# yhgF, Putative RNA-binding transcription accessory protein, Cupriavidus metallidurans

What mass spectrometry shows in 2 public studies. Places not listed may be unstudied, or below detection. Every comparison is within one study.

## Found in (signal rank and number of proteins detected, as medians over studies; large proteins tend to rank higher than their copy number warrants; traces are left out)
• cultured cells | rank 650 of 2100 (2 studies, 200 to 1100)

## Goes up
• copper (24 h) vs untreated, in Cupriavidus metallidurans CH34 cells in mineral water: quantified only in Cu 24 h (n=3)
• copper ions (2 days) vs untreated, in Cupriavidus metallidurans CH34 cells in mineral water: quantified only in Cu 2 d (n=3)
• copper ions (3 days) vs untreated, in Cupriavidus metallidurans CH34 cells in mineral water: quantified only in Cu 3 d (n=3)
• copper ions (4 days) vs untreated, in Cupriavidus metallidurans CH34 cells in mineral water: quantified only in Cu 4 d (n=3)